**PF3D7_0519200, V-type proton ATPase proteolipid subunit in Plasmodium falciparum**

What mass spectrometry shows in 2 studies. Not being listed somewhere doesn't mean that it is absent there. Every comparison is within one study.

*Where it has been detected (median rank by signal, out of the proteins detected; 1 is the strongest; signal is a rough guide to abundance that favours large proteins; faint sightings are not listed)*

• gametocytes | rank 1300 of 4300 (1 study)
• cultured cells | rank 2100 of 4100 (1 study)

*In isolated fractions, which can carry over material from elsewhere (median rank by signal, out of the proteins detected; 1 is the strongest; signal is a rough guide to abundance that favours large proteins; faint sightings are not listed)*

• gametocytes, 25-35% sucrose fraction | rank 15 of 1600 (1 study)
• gametocytes, 35-45% sucrose fraction | rank 18 of 1700 (1 study)
• gametocytes, 45-60% sucrose fraction | rank 30 of 1700 (1 study)